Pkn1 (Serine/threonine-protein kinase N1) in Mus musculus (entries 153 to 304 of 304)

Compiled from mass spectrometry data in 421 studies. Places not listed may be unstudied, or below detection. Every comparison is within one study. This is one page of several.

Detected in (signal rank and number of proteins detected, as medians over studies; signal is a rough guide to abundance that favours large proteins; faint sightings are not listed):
- intestinal crypts: rank 2400 of 3800 (2 studies, 2200 to 2500)
- LM3 cells: rank 2900 of 5800 (1 study)
- aorta: rank 2600 of 4600 (2 studies, 2100 to 3100)
- ML-1 cells: rank 3200 of 7000 (1 study)
- B16-F10 cells: rank 3400 of 7400 (1 study)
- immortalized macrophages: rank 2800 of 4900 (1 study)
- nucleus pulposus: rank 2600 of 4300 (1 study)
- heart: rank 2700 of 4800 (15 studies, middle half 2300 to 3100)
- right ventricle: rank 2800 of 4900 (3 studies, 2500 to 3100)
- left ventricle: rank 2800 of 4900 (4 studies, 2400 to 3600)
- hippocampus: rank 3100 of 6000 (8 studies, middle half 2800 to 3400)
- lung fibroblasts: rank 3400 of 7100 (1 study)
- liver: rank 3200 of 6400 (32 studies, middle half 2500 to 3800)
- subcutaneous white adipose tissue: rank 3200 of 6100 (3 studies, 2000 to 3400)
- midbrain: rank 2900 of 5100 (1 study)
- pancreas: rank 3400 of 7000 (3 studies, 1600 to 3700)
- GT1-7 cells: rank 2500 of 3700 (1 study)
- gastric epithelial cells: rank 2700 of 4400 (1 study)
- fetal liver HSPCs: rank 2500 of 3800 (1 study)
- calvarial osteoblasts: rank 2900 of 4800 (1 study)
- Hepa 1-6 cells: rank 3300 of 6100 (2 studies, 3000 to 3600)
- sciatic nerve: rank 3500 of 6700 (4 studies, 2300 to 4400)
- large intestine: rank 3600 of 7300 (1 study)
- olfactory bulb: rank 3100 of 5200 (2 studies, 2000 to 4200)
- tenocytes: rank 3400 of 6200 (1 study)
- cardiac outflow tract: rank 3400 of 6200 (1 study)
- retina: rank 3700 of 7300 (3 studies, 3600 to 4700)
- Hoxb8 progenitor cells: rank 3000 of 4800 (1 study)
- cecum: rank 2900 of 4200 (1 study)
- spermatogonia: rank 3800 of 7300 (1 study)
- prefrontal cortex: rank 3300 of 5600 (4 studies, 3100 to 3800)
- ovary: rank 3800 of 6900 (2 studies, 3200 to 4300)
- MIN6 cells: rank 4200 of 8300 (1 study)
- embryo: rank 3500 of 5700 (1 study)
- spermatocytes: rank 3900 of 7000 (1 study)
- mIMCD3 cells: rank 3500 of 5500 (1 study)
- gonadal adipose tissue: rank 3800 of 6400 (1 study)
- NIH-3T3 cells: rank 3700 of 6200 (4 studies, 2900 to 3900)
- iKras PDAC cells: rank 3400 of 5100 (1 study)
- hypothalamus: rank 3800 of 6600 (2 studies, 2800 to 4800)
- skin fibroblasts: rank 3500 of 5400 (1 study)
- kidney tubules: rank 3800 of 6600 (1 study)
- somites: rank 4100 of 7500 (1 study)
- intestinal epithelial cells: rank 4100 of 7300 (1 study)
- hepatoma cells: rank 4500 of 8600 (1 study)
- posterior presomitic mesoderm: rank 4200 of 7400 (1 study)
- nucleus accumbens: rank 3600 of 5400 (1 study)
- cerebellum: rank 4100 of 6700 (4 studies, 2900 to 4800)
- anterior presomitic mesoderm: rank 4400 of 7500 (1 study)
- MH22a cells: rank 4000 of 6300 (1 study)
- pancreatic cancer cells: rank 4400 of 7100 (1 study)

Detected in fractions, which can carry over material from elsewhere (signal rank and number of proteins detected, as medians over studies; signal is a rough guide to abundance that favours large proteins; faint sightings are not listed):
- spleen, integral membranes: rank 500 of 2200 (1 study)
- T-cell blasts, T-cell immunological synaptosomes: rank 660 of 3300 (1 study)
- bone marrow, cytoplasm: rank 990 of 7300 (1 study)
- hippocampus, cytosol: rank 1100 of 7800 (1 study)
- cerebral cortex, cytosol: rank 1200 of 8200 (1 study)
- bone marrow neutrophils, neutrophil extracellular traps: rank 980 of 4600 (1 study)
- lung, extracellular vesicles: rank 980 of 3600 (1 study)
- cerebral cortex, synaptosomes: rank 1500 of 8100 (1 study)
- heart left ventricle, soluble fraction: rank 1100 of 3800 (1 study)
- bone marrow, membranes: rank 1700 of 8900 (1 study)
- bone marrow neutrophils, neutrophil extracellular traps (Mus musculus with SFTS virus): rank 1200 of 4200 (1 study)
- hippocampus, synaptosomes: rank 1900 of 8100 (1 study)
- C2C12 cells, cytoplasm: rank 1700 of 6900 (1 study)

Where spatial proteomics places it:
- endoplasmic reticulum (UniProt gives cytoplasm and nucleus): cortical neurons

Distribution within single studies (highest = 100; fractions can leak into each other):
- brain 100, kidney 19, liver 13
- thymus 100, spleen 60, lung 21
- cultured microglia 100, microglia 52, BV-2 cells 41
- bone marrow 100, spleen 90, lung 75, stomach 54, down to heart 27
- fractions of neural stem cells: cytosol 100, whole 91, nucleus 43
- fractions of 4T1 cells: large extracellular vesicles 100, small extracellular vesicles 82, blebbisomes 75, 2800 g pellet 47, down to motile vesicles 39

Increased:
- Igf2 GGCT motif deletion vs wild type [C2C12 mouse myoblast cell lysates]: 3×
- lysolecithin lesion at 14 dpi vs no injection [corpus callosum of mice]: 1.6× (n=5)
- 8 weeks high-fat diet vs 8 weeks regular chow [epididymal visceral white adipose tissue of mice]: 6.4× (n=5)
- 4 weeks high-fat diet then 4 weeks chow vs 8 weeks regular chow [epididymal visceral white adipose tissue of mice]: 3.4× (n=5)
- 50 nM rapamycin (40 h) vs DMSO in Ctu1 knockout cells [mouse EPP2 pancreatic cancer cells with doxycycline-induced Cas9]: 1.7× (n=5)
- 50 nM rapamycin (40 h) vs DMSO in Elp3 knockout cells [mouse EPP2 pancreatic cancer cells with doxycycline-induced Cas9]: 1.8× (n=5)
- 0.3 µM remdesivir plus 6 µM ivermectin vs infected DMSO control [mouse H2.35 liver epithelial cells]: 3.4× (n=3)
- 10 µM remdesivir vs infected DMSO control [mouse H2.35 liver epithelial cells]: 3.3× (n=3)
- Rbm20-R636Q homozygous (DCM) vs wild type, both given PBS [hearts of mice]: 1.3× (n=4)
- day 4 neutrophils vs day 0 progenitors, control cells [neutrophils differentiated from mouse Hoxb8 cells for 4 days vs mouse Hoxb8 cell-derived progenitors, before differentiation]: 3.7× (n=3)
- ethanol vs untreated, in wild-type cells [mouse kidney medullary (KM) cells]: quantified only in WT EtOH (n=3)
- hepatocyte-specific Atg7 knockout vs control [cytoplasmic fraction of livers from 3-month-old C57BL/6 mice]: 2.7×
- 4T1 tumor-bearing sham-irradiated vs non-tumor-bearing control [lungs of adult female Balb/c mice]: 3.8× (n=4)
- Ndufs4 knockout vs non-targeting control [allograft tumors of mouse melanoma cells grown in C57BL/6 mice]: 1.4× (n=4)
- 24 h 2D culture of primary hepatocytes vs whole liver [primary hepatocytes isolated from liver of adult male C57BL/6NTac mice and 2D-cultured vs liver of adult male C57BL/6NTac mice]: 2× (n=8)
- round spermatids vs late diplotene spermatocytes [sorted male germ cells from mouse testis]: 2.1× (n=3)
- imiquimod with vehicle gel vs vehicle gel only [back skin of adult mice]: 1.8× (n=6)
- 4 weeks vs 1 week of age [spleen of C57BL/6J mice]: 1.6× (n=10)

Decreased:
- LPS and IL-4 (24 h) vs naive [CD19+ B cells sorted from lymph nodes of adult C57BL/6 mice]: 1.6× (n=3)
- anti-CD40 + IL-4 (40 h) vs naive [B cells purified from lymph nodes of adult C57BL/6 mice]: 1.6× (n=3)
- anti-IgM (40 h) vs naive [B cells purified from lymph nodes of adult C57BL/6 mice]: 1.6× (n=3)
- anti-IgM + anti-CD40 (40 h) vs naive [B cells purified from lymph nodes of adult C57BL/6 mice]: 2× (n=3)
- anti-IgM + anti-CD40 + IL-4 (40 h) vs naive [B cells purified from lymph nodes of adult C57BL/6 mice]: 2.1× (n=3)
- anti-IgM + IL-4 (40 h) vs naive [B cells purified from lymph nodes of adult C57BL/6 mice]: 1.8× (n=3)
- FOXO inhibitor vs none, both with L-carnitine under mTOR inhibitor for 5 days [single pre-implantation mouse embryos]: 1.8× (n=5)
- 4 weeks vs 1 week of age [brain of C57BL/6J mice]: 2.2× (n=9)
- CD3/CD28 activation for 24 h vs non-stimulated, empty vector [primary CD4+ T cells from mice transduced with an empty vector]: 1.8× (n=4)
- CD3/CD28 activation for 48 h vs non-stimulated, empty vector [primary CD4+ T cells from mice transduced with an empty vector]: 2.1× (n=4)
- CD3/CD28 stimulation for 48 h vs not stimulated, Foxk1 knockout [CD8+ T cells from wild-type mice]: 2.2× (n=4)
- wild-type C. rodentium-attached cells (6 dpi) vs uninfected [EpCAM+ colonic epithelial cells sorted from distal colon of C57BL/6 mice]: 1.8× (n=3)
- CRM12 C. rodentium-attached cells (6 dpi) vs uninfected [EpCAM+ colonic epithelial cells sorted from distal colon of C57BL/6 mice]: 1.7× (n=3)
- CYLD-deficient vs wild-type, day 3 of reprogramming [mouse embryonic fibroblasts and early iPSC colonies during reprogramming with Yamanaka factors]: 1.6× (n=3)
- 48 h of epiblast-like cell induction vs untreated [mouse embryonic stem cells (E14TG2a) differentiated towards epiblast-like cells]: 2.2× (n=4)
- 72 h of epiblast-like cell induction vs untreated [mouse embryonic stem cells (E14TG2a) differentiated towards epiblast-like cells]: 2× (n=4)
- serum/LIF steady state vs 2iL ground state [mouse E14Tg2a embryonic stem cells]: 4.3× (n=3)
- epiblast-like stem cells (72 h) vs 2iL ground state [mouse E14Tg2a embryonic stem cells]: 2.1× (n=3)
- 2iL to serum/LIF for 1 day vs 2iL [mouse E14Tg2a embryonic stem cells]: 1.6× (n=3)
- 2iL to serum/LIF for 3 days vs 2iL [mouse E14Tg2a embryonic stem cells]: 2.5× (n=3)
- 2iL to serum/LIF for 7 days vs 2iL [mouse E14Tg2a embryonic stem cells]: 2.6× (n=3)
- XO vs XX wild type [female 1.8 XX mouse embryonic stem cells]: 1.5× (n=6)
- epiblast-like cells (48 h differentiation) vs naive embryonic stem cells, both wild type [epiblast-like cells differentiated for 48 h from mouse J1 embryonic stem cells vs naive mouse J1 embryonic stem cells cultured in 2i/LIF]: 2.3× (n=3)
- 48 h vs 0 h [mouse embryonic stem cell-derived gastruloids]: 1.8× (n=3)
- 72 h vs 0 h [mouse embryonic stem cell-derived gastruloids]: 2× (n=3)
- 96 h vs 0 h [mouse embryonic stem cell-derived gastruloids]: 2.1× (n=3)
- Kras G12D induction (doxycycline 24 h) vs uninduced [RNA-crosslinked protein interface fraction (OOPS) of mouse iKras pancreatic ductal adenocarcinoma cells]: 1.7× (n=6)
- LPS (24 h) vs untreated, in MARCKS knockout cells [immortalized mouse macrophages with CRISPR MARCKS knockout]: 1.6× (n=3)
- 4 weeks vs 1 week of age [liver of C57BL/6J mice]: 1.8× (n=10)
- low arginine vs normal arginine medium, both with DMSO [mouse MBEC4 brain microvascular endothelial cells]: 1.5× (n=3)
- low arginine vs normal arginine medium, both with GCN2iB [mouse MBEC4 brain microvascular endothelial cells]: 1.5× (n=3)
- osmotic stress (sucrose 450 mosm/L, 24 h) vs control medium, both mock transfected [mouse embryonic fibroblast (MEF) cells]: 2.3× (n=5)
- osmotic stress (sucrose 450 mosm/L, 24 h) vs control medium, both Bpgm knockdown [mouse embryonic fibroblast (MEF) cells]: 2.2× (n=5)
- APP NL-G-F knock-in vs wild type, 12 months old [CD11b-positive microglia isolated from cerebrum of mice]: 1.7× (n=3)
- 24 h activation with anti-CD3/CD28 vs resting, young mice [naive CD4+ T cells purified from spleens of mice]: 1.9× (n=3)
- postnatal day 5 vs day 2 [oocytes isolated from mouse ovaries]: 1.8× (n=6)
- zygotene vs leptotene spermatocytes [sorted male germ cells from mouse testis]: 2.4× (n=3)

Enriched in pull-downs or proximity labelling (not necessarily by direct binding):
- astrocyte TurboID pull-down vs tdTomato control pull-down, both PBS-injected [streptavidin pull-downs of biotinylated proteins from cortex of adult mice with astrocyte-specific AAV expression]: 5.5× (n=3)
- astrocyte TurboID pull-down vs tdTomato control pull-down, both LPS-injected [streptavidin pull-downs of biotinylated proteins from cortex of adult mice with astrocyte-specific AAV expression]: 4.5× (n=3)
- BIN1 isoform 1-TurboID vs cytosolic TurboID proximity labeling [streptavidin pull-downs of TurboID-biotinylated proteins from hippocampus-cortex of adult C57BL/6J mice expressing TurboID in neurons after 5 days of biotin in drinking water]: 2.4× (n=9)
- BIN1 isoform 1-TurboID vs cytosolic TurboID proximity labeling [streptavidin pull-downs of TurboID-biotinylated proteins from mouse N2a neuroblastoma cells stably expressing TurboID, labelled with 50 µM biotin for 30 min]: 3.8× (n=3)

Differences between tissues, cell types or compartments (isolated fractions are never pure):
- MoVes vs small EVs [extracellular vesicles from mouse 4T1 breast cancer cells]: 1.9× lower (n=3)
- MoVes vs large EVs [extracellular vesicles from mouse 4T1 breast cancer cells]: 2.9× lower (n=3)
- isolated brain endothelial cells vs full brain tissue [Mus musculus]: 2.9× higher (n=4)
- kidney vs brain [Mus musculus]: 5.3× lower (n=2)
- kidney vs brain [Mus musculus]: 1.4× higher (n=2)
- kidney vs liver, ZT7 [Mus musculus nuclear extract]: 1.8× higher (n=3)
- kidney vs liver, ZT10 [Mus musculus nuclear extract]: 1.9× higher (n=3)
- liver vs brain [Mus musculus]: 7.6× lower (n=2)
- lung vs liver, ZT7 [Mus musculus nuclear extract]: 3.1× higher (n=3)
- lung vs liver, ZT10 [Mus musculus nuclear extract]: 2.8× higher (n=3)
- nucleus vs whole cell input [mouse neural stem cells]: 2× lower (n=4)
- nucleus vs cytosol [mouse neural stem cells]: 2.3× lower (n=4)
- TIS vs parental cell lysate [Mus musculus T-cell blasts]: 6.4× higher (n=3)
- TIS vs parental cell lysate [Mus musculus T-cell blasts]: 4.1× higher (n=3)

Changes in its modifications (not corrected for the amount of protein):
- S377 phosphorylation (P70268): TNF vs untreated, both unstimulated [mouse 3T3-L1 adipocytes differentiated in culture]: 1.9× lower (n=4)
- S377 phosphorylation (P70268): TrkC D240A;D242A knock-in vs wild type [cortex of 4-6 week-old mice]: 1.4× higher (n=4)
- S536 and/or S540 phosphorylation (P70268): MEK inhibitor vs DMSO [mouse Ba/F3 pro-B cells expressing JAK2 V617F]: 1.9× lower (n=4)
- S536+S540 phosphorylation (P70268): TrkC D240A;D242A knock-in vs wild type [cortex of 4-6 week-old mice]: 1.3× higher (n=4)
- S540 phosphorylation (P70268): day 3 vs day 1 after plating, Erk1 R84H [mouse NIH3T3 cell clones stably expressing human Erk1]: 2.1× higher (n=3)
- S920 phosphorylation (P70268): 72 h of epiblast-like cell induction vs untreated [mouse embryonic stem cells (E14TG2a) differentiated towards epiblast-like cells]: 2.5× lower (n=4)
- S920 phosphorylation (P70268): Fgfr2 lacking exon 18 overexpression vs GFP [mouse NMuMG mammary epithelial cells stably expressing the indicated construct]: 1.6× lower (n=4)
- S920 phosphorylation (P70268): Fgfr2 lacking exon 18 vs full-length Fgfr2 [mouse NMuMG mammary epithelial cells stably expressing the indicated construct]: 1.5× lower (n=4)